## Pseudomonas putida 2-oxoglutarate dehydrogenase, E1 component (kgdA) [Q88FA9]

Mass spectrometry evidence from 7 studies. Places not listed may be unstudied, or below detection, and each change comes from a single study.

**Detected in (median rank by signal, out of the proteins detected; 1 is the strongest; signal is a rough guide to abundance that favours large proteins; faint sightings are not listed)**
- cultured cells [no. 33 of 1800 (7 studies, 8 to 65)]

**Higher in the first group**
- Pseudomonas putida KT2440 wild-type strain cultures | acetate vs glucose as carbon source | 1.5× (n=3)
- Pseudomonas putida KT2440 wild-type strain cultures | glucose with acetate vs glucose alone | 2.8× (n=3)
- cells of engineered Pseudomonas putida KT2440 strains | high sugar mixture vs glucose minimal medium, evolved strain LSM1 | 1.7× (n=4)

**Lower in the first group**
- Pseudomonas putida KT2440 isoprenol-producing CRISPRi strains | CRISPRi of PP_0812, PP_1769 vs control strain | 1.6× (n=3)
- Pseudomonas putida KT2440 isoprenol-producing CRISPRi strains | CRISPRi of PP_0812, PP_4189 vs control strain | 2.6× (n=3)
- Pseudomonas putida KT2440 isoprenol-producing CRISPRi strains | CRISPRi of PP_0813, PP_0815, PP_1317 vs control strain | 1.7× (n=3)